Title: Sperm-associated antigen 5 (SPAG5) in Gallus gallus

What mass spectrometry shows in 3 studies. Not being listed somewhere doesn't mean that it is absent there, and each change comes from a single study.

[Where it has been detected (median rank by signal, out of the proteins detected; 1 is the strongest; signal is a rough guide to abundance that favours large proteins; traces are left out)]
- DT40 cells: rank 700 of 4100 (1 study)
- bursa of Fabricius (Gallus gallus with Reticuloendotheliosis virus): rank 2700 of 5600 (1 study)
- midbrain: rank 3300 of 5800 (1 study)

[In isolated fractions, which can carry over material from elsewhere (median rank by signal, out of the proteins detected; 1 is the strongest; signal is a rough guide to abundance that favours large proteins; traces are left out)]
- DT40 cells, chromatin: rank 1200 of 4200 (1 study)